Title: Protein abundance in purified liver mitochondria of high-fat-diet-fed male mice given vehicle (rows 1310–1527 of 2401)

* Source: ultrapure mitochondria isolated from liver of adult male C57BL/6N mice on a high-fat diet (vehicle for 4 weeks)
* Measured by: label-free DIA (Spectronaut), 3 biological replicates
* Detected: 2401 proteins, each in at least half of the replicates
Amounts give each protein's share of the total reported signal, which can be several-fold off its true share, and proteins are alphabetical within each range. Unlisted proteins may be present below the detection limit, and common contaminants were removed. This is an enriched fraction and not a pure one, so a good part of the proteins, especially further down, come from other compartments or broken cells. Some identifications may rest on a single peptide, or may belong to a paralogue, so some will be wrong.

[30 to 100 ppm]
Alanine--tRNA ligase, mitochondrial (Aars2); Monoacylglycerol lipase ABHD6 (Abhd6); Acetyl-Coenzyme A acetyltransferase 3 (Acat3); Tartrate-resistant acid phosphatase type 5 (Acp5); Adenosine kinase (Adk); N(4)-(beta-N-acetylglucosaminyl)-L-asparaginase (Aga); Alkylglycerol monooxygenase (Agmo); Alkyldihydroxyacetonephosphate synthase, peroxisomal (Agps); 2-aminomuconic semialdehyde dehydrogenase (Aldh8a1); E3 ubiquitin-protein ligase AMFR (Amfr); Annexin A5 (Anxa5); Annexin A7 (Anxa7); Aldehyde oxidase 3 (Aox3); AP-2 complex subunit sigma (Ap2s1); ADP-ribosylation factor 3 (Arf3/Arf1); Rho GDP-dissociation inhibitor 2 (Arhgdib); PRA1 family protein 3 (Arl6ip5); Armadillo repeat-containing protein 1 (Armc1); Actin-related protein 2/3 complex subunit 4 (Arpc4); Arylsulfatase B (Arsb); Lipid droplet-regulating VLDL assembly factor AUP1 (Aup1); Zinc-alpha-2-glycoprotein (Azgp1); Vesicle transport protein SEC20 (Bnip1); Complement component C8 gamma chain (C8g); Probable cysteine--tRNA ligase, mitochondrial (Cars2); T-complex protein 1 subunit beta (Cct2); T-complex protein 1 subunit gamma (Cct3); T-complex protein 1 subunit zeta (Cct6a); Antigen-presenting glycoprotein CD1d1 (Cd1d1).
Cell division control protein 42 homolog (Cdc42); MICOS complex subunit Mic25 (Chchd6); C-type lectin domain family 4 member F (Clec4f); UMP-CMP kinase (Cmpk1); Calponin-3 (Cnn3); Cystathionine gamma-lyase (Cth); ATP synthase subunit s, mitochondrial (Dmac2l); DnaJ homolog subfamily B member 12 (Dnajb12); Dolichol-phosphate mannosyltransferase subunit 3 (Dpm3); Dipeptidyl peptidase 4 (Dpp4); Dihydropyrimidinase (Dpys); Thymidylate kinase (Dtymk); Emopamil-binding protein-like (Ebpl); Eukaryotic initiation factor 4A-I (Eif4a1); ER membrane protein complex subunit 10 (Emc10); ER membrane protein complex subunit 6 (Emc6); Endoplasmic reticulum-Golgi intermediate compartment protein 1 (Ergic1); Endoplasmic reticulum metallopeptidase 1 (Ermp1); ERO1-like protein alpha (Ero1a); Protein eva-1 homolog A (Eva1a); Phenylalanine--tRNA ligase alpha subunit (Farsa); Protein FMC1 homolog (Fmc1); Ferritin heavy chain (Fth1); Nucleoside-diphosphate kinase (Gm17949); Guanine nucleotide-binding protein subunit alpha-11 (Gna11/Gnaq/Gna14); Dihydroxyacetone phosphate acyltransferase (Gnpat); N-acetylglucosamine-6-sulfatase (Gns); Glycosyl-phosphatidylinositol-specific phospholipase D (Gpld1); Alanine aminotransferase 1 (Gpt).
Vigilin (Hdlbp); Beta-hexosaminidase subunit alpha (Hexa); Heme oxygenase 2 (Hmox2); 3-keto-steroid reductase/17-beta-hydroxysteroid dehydrogenase 7 (Hsd17b7); Isopentenyl-diphosphate Delta-isomerase 1 (Idi1); Indolethylamine N-methyltransferase (Inmt); Lipolysis-stimulated lipoprotein receptor (Lsr); Beta-mannosidase (Manba); Glutathione S-transferase 3, mitochondrial (Mgst3); Mitochondrial inner membrane protein Mpv17 (Mpv17); 39S ribosomal protein L48, mitochondrial (Mrpl48); Large ribosomal subunit protein mL54 (Mrpl54); Large ribosomal subunit protein mL55 (Mrpl55); Translation initiation factor IF-3, mitochondrial (Mtif3); Poly(A) RNA polymerase, mitochondrial (Mtpap); Mitochondrial ubiquitin ligase activator of NFKB 1 (Mul1); Myosin regulatory light chain 12B (Myl12b); Unconventional myosin-Ib (Myo1b); Alpha-N-acetylglucosaminidase (Naglu); Alpha-soluble NSF attachment protein (Napa); Napsin-A (Napsa); Arylamine N-acetyltransferase 2 (Nat2); Protein arginine methyltransferase NDUFAF7, mitochondrial (Ndufaf7); Polyadenylate-binding protein 1 (Pabpc1); Poly(rC)-binding protein 2 (Pcbp2); Programmed cell death protein 6 (Pdcd6); Peptide deformylase, mitochondrial (Pdf); Vitamin K-dependent protein C (Proc); Protein C19orf12 homolog (Q8WUR0).
UPF0729 protein C18orf32 homolog (Q91WE4); Uncharacterized protein C2orf72 homolog (Q9CYS6); Glutamyl-tRNA(Gln) amidotransferase subunit A, mitochondrial (Qrsl1); Ras-related protein Rab-21 (Rab21); Ras-related protein Rap-1A (Rap1a); All-trans-retinol 13,14-reductase (Retsat); Small ribosomal subunit protein uS17 (Rps11); Small ribosomal subunit protein eS8 (Rps8); Reticulon-3 (Rtn3); Epimerase family protein SDR39U1 (Sdr39u1); Sigma non-opioid intracellular receptor 1 (Sigmar1); Solute carrier family 25 member 44 (Slc25a44); Mitochondrial nicotinamide adenine dinucleotide transporter SLC25A51 (Slc25a51); Proton-coupled zinc antiporter SLC30A9, mitochondrial (Slc30a9); Gene model 561, (NCBI) (Smim26); Sorting nexin-9 (Snx9); Sulfotransferase 2A8 (Sult2a8); Transport and Golgi organization 2 homolog (Tango2); Testis-expressed protein 264 homolog (Tex264); Transketolase (Tkt); Transmembrane 9 superfamily member 4 (Tm9sf4); Complex I assembly factor TMEM126B, mitochondrial (Tmem126b); Transmembrane protein 160 (Tmem160); Transmembrane protein 33 (Tmem33); Trimeric intracellular cation channel type B (Tmem38b); Transmembrane protein 70, mitochondrial (Tmem70); Thioredoxin-related transmembrane protein 2 (Tmx2); Mitochondrial import receptor subunit TOM6 homolog (Tomm6); TP53-regulated inhibitor of apoptosis 1 (Triap1).
Tripartite motif-containing protein 14 (Trim14); Translocator protein (Tspo); Thioredoxin domain-containing protein 15 (Txndc15); Valine--tRNA ligase, mitochondrial (Vars2); Transitional endoplasmic reticulum ATPase (Vcp); 14-3-3 protein gamma (Ywhag).

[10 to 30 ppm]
Acyl-coenzyme A thioesterase 9, mitochondrial (Acot9); Low molecular weight phosphotyrosine protein phosphatase (Acp1); Lysosomal acid phosphatase (Acp2); AarF domain-containing protein kinase 1 (Adck1); 2-aminoethanethiol dioxygenase (Ado); AHNAK nucleoprotein (desmoyokin) (Ahnak); Alpha-amylase 1 (Amy1); Annexin A11 (Anxa11); AP-2 complex subunit beta (Ap2b1); ADP-ribosylation factor-like protein 6-interacting protein 1 (Arl6ip1).
Sodium/potassium-transporting ATPase subunit beta-3 (Atp1b3); ATP synthase mitochondrial F1 complex assembly factor 1 (Atpaf1); Cholinesterase (Bche); Branched-chain alpha-ketoacid dehydrogenase kinase (Bckdk); Biotinidase (Btd); Carbonic anhydrase 14 (Ca14); F-actin-capping protein subunit alpha (Capza1); T-complex protein 1 subunit delta (Cct4); T-complex protein 1 subunit theta (Cct8); CD81 antigen (Cd81).
Cofilin-1 (Cfl1); Protein canopy homolog 3 (Cnpy3); Cytochrome c oxidase assembly protein COX19 (Cox19); Cyp4f15 protein (Cyp4f15); Lanosterol 14-alpha demethylase (Cyp51a1); Eukaryotic translation initiation factor 5A-1 (Eif5a); Very long chain fatty acid elongase 5 (Elovl5); ER membrane protein complex subunit 3 (Emc3); S-formylglutathione hydrolase (Esd); Beta-galactosidase (Glb1).
Glycosylated lysosomal membrane protein (Glmp); Glycolipid transfer protein domain-containing protein 2 (Gltpd2); Guanine nucleotide-binding protein G(i) subunit alpha-3 (Gnai3); Guanine nucleotide-binding protein G(I)/G(S)/G(O) subunit gamma-12 (Gng12); Aspartate aminotransferase, cytoplasmic (Got1); G-rich sequence factor 1 (Grsf1); Hepcidin-2 (Hamp2/Hamp); Heterogeneous nuclear ribonucleoprotein U (Hnrnpu); Hemopexin (Hpx); Immunoglobulin heavy constant mu (Ighm).
Interferon-inducible GTPase 1 (Iigp1); Ketohexokinase (Khk); Lysocardiolipin acyltransferase 1 (Lclat1); Lipid droplet-associated hydrolase (Ldah); Prolow-density lipoprotein receptor-related protein 1 (Lrp1); Lysophospholipase-like protein 1 (Lyplal1); Complex III assembly factor LYRM7 (Lyrm7); Mannose-P-dolichol utilization defect 1 protein (Mpdu1); Large ribosomal subunit protein bL33m (Mrpl33); Small ribosomal subunit protein uS17m (Mrps17).
Methylsterol monooxygenase 1 (Msmo1); 5-formyltetrahydrofolate cyclo-ligase (Mthfsl); NADH-ubiquinone oxidoreductase chain 1 (Mtnd1); Neutral cholesterol ester hydrolase 1 (Nceh1); Arginine-hydroxylase NDUFAF5, mitochondrial (Ndufaf5); Sterol-4-alpha-carboxylate 3-dehydrogenase, decarboxylating (Nsdhl); Metalloendopeptidase OMA1, mitochondrial (Oma1); Oxidoreductase-like domain-containing protein 1 (Oxld1); P2X purinoceptor 4 (P2rx4); Protein kinase C and casein kinase II substrate protein 3 (Pacsin3).
Pyruvate kinase (Pklr); 1-phosphatidylinositol 4,5-bisphosphate phosphodiesterase eta-1 (Plch1); Pyridine nucleotide-disulfide oxidoreductase domain-containing protein 2 (Pyroxd2); Ras-related protein Rab-1B (Rab1b); Ras-related protein Rab-32 (Rab32); Ras-related protein Rab-8A (Rab8a); Ras-related protein Rab-9A (Rab9a); Large ribosomal subunit protein uL18 (Rpl5); Small ribosomal subunit protein eS10 (Rps10); Small ribosomal subunit protein uS9 (Rps16).
Small ribosomal subunit protein uS7 (Rps5); Small ribosomal subunit protein uS2 (Rpsa); Lathosterol oxidase (Sc5d); Protein sel-1 homolog 1 (Sel1l); Alpha-2-antiplasmin (Serpinf2); Sphingosine-1-phosphate phosphatase 1 (Sgpp1); Sodium/bile acid cotransporter 5 (Slc10a5); Solute carrier family 22 member 1 (Slc22a1); Equilibrative nucleoside transporter 1 (Slc29a1); Sodium- and chloride-dependent betaine transporter (Slc6a12).
Solute carrier organic anion transporter family member 2B1 (Slco2b1); Sorcin (Sri); V-type proton ATPase subunit a (Tcirg1); T-complex protein 1 subunit alpha (Tcp1); Tryptophan 2,3-dioxygenase (Tdo2); Mitochondrial import inner membrane translocase subunit Tim10 B (Timm10b); Transmembrane protein 141 (Tmem141); Transmembrane protein 177 (Tmem177); Dolichyl-diphosphooligosaccharide--protein glycosyltransferase subunit TMEM258 (Tmem258); Lamina-associated polypeptide 2, isoforms beta/delta/epsilon/gamma (Tmpo).
Thymosin beta-4 (Tmsb4x); CCA tRNA nucleotidyltransferase 1, mitochondrial (Trnt1); Thioredoxin reductase 1, cytoplasmic (Txnrd1); Ubiquitin-conjugating enzyme E2 G2 (Ube2g2); Ubiquitin-fold modifier-conjugating enzyme 1 (Ufc1); Ufm1-specific protease 2 (Ufsp2).